Title: TG 18:0_18:1_22:3

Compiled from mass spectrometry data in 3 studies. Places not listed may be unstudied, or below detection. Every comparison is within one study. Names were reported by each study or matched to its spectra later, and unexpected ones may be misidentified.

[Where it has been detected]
A375 cells (Homo sapiens) [1 study]
U2OS cells (Homo sapiens) [1 study]
bone marrow-derived macrophages (Mus musculus) [1 study]

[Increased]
bone marrow-derived macrophages from mice; LPS plus IFNγ vs untreated: 3.2-fold (n=4)
human U2OS osteosarcoma cells expressing Dmr-PERK; dimerizer (24 h) vs untreated: 3.7-fold (n=3)